## Plasmodium falciparum PF3D7_1223300, DNA topoisomerase (ATP-hydrolyzing) [Q8I0X3]

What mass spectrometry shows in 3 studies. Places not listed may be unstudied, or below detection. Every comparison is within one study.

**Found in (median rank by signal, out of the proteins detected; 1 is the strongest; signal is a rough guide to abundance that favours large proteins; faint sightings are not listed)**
- gametocytes: rank 1300 of 4300 (1 study)
- asexual blood stage (Plasmodium falciparum with Homo sapiens): rank 2400 of 5900 (1 study)
- cultured cells: rank 2600 of 3900 (2 studies, 2400 to 2800)